# Caenorhabditis elegans phat-3, PHAryngeal gland Toxin-related [O16225]

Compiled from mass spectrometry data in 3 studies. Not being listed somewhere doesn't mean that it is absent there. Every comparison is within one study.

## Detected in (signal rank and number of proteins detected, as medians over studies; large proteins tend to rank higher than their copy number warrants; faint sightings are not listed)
- whole body; no. 2100 of 5100 (3 studies, 1100 to 2400)

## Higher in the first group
- day 5 vs day 1 of adulthood, wild type, in whole adult C. elegans worms: 1.5x (n=4)
- day 15 vs day 1 of adulthood, wild type, in whole adult C. elegans worms: 4.9x (n=4)

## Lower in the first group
- daf-2(e1370) vs wild type, both at day 15 of adulthood, in whole adult C. elegans worms: 3.2x (n=4)